N-Acetyl-2-aminoadipic acid

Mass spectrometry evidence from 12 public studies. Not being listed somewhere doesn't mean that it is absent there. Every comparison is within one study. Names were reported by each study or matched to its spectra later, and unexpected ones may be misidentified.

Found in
blood plasma (Homo sapiens)  4 studies
larva (Danio rerio)  1 study
HOG cells (Homo sapiens)  1 study
cerebrospinal fluid (Homo sapiens)  1 study
glioma stem cells (Homo sapiens)  1 study
feces (Mus musculus)  1 study
blood serum (Mus musculus)  1 study
rumen fluid (Ovis aries)  1 study
adult female worms (Schistosoma mansoni)  1 study

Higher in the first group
low-fiber purified diet vs chow, both with anti-PD-1 [serum of female C57BL/6J mice bearing subcutaneous tumors]: 2.5× (n=8)
high-cellulose purified diet vs low-fiber purified diet, both with anti-PD-1 [feces of female C57BL/6J mice bearing subcutaneous tumors]: 3.6× (n=6)